**Sus scrofa Kelch-like protein 22 (KLHL22)**

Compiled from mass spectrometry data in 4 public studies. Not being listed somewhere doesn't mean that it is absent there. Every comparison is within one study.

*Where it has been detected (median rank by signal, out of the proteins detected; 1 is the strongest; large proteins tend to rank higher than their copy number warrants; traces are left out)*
caudate nucleus: #2800 of 5100 (1 study)
pancreatic ductal organoids: #4600 of 8300 (1 study)
pancreas: #4800 of 6900 (1 study)

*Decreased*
360 days vs 60 days of age [backfat of Ningxiang barrow pigs]: 1.4x (n=3)